Arabidopsis thaliana ATTIM21L-2 – At3g56430

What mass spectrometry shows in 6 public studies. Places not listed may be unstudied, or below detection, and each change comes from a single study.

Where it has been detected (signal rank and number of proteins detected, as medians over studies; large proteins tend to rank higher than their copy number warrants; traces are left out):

- mature pollen	no. 1600 of 3700 (1 study)
- rosette	no. 1100 of 1600 (1 study)
- leaf	no. 2200 of 3700 (1 study)
- seed	no. 3500 of 7800 (1 study)
- seedling	no. 3400 of 5800 (1 study)

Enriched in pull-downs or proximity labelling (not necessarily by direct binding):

- TurboID-ROP6 pull-down vs TurboID-YFP alone, both IAA-treated, in streptavidin pull-downs from 7-day-old Arabidopsis thaliana seedlings expressing TurboID-Venus-ROP6 vs streptavidin pull-downs from 7-day-old Arabidopsis thaliana seedlings expressing TurboID-YFP: 2.9x (n=3)